Aminoglycoside phosphotransferase domain-containing protein (PA4701) in Pseudomonas aeruginosa

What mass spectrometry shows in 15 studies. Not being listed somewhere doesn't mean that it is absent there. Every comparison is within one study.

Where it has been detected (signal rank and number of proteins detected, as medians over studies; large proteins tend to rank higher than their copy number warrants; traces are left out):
- cultured cells (Pseudomonas aeruginosa with Pseudomonas phage WCHPA-P1) | rank 57 of 3400 (1 study)
- cultured cells (Pseudomonas aeruginosa with Pseudomonas phage phiKZ) | rank 250 of 3000 (2 studies, 220 to 270)
- cultured cells | rank 320 of 2800 (11 studies, middle half 250 to 450)
- intracellular in epithelial cells (Pseudomonas aeruginosa with Homo sapiens) | rank 680 of 4200 (1 study)

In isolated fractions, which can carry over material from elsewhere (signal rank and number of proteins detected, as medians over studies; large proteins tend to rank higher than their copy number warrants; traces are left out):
- cultured cells, cell surface | rank 100 of 930 (1 study)
- cultured cells, soluble fraction | rank 370 of 2200 (1 study)